LNP22 – At4g31080 in Arabidopsis thaliana

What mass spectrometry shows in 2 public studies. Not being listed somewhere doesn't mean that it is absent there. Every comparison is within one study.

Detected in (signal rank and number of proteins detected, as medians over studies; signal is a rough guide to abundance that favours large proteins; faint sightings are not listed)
• whole plant	no. 3100 of 10000 (1 study)

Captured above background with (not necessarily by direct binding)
• streptavidin pull-downs from roots of Arabidopsis thaliana seedlings fed biotin | CASP1-TurboID vs cytosolic TurboID | 6.6× (n=3)
• streptavidin pull-downs from roots of Arabidopsis thaliana seedlings fed biotin | CASP1-TurboID vs plasma membrane TurboID (SYP122) | quantified only in CASP1-TurboID (n=3)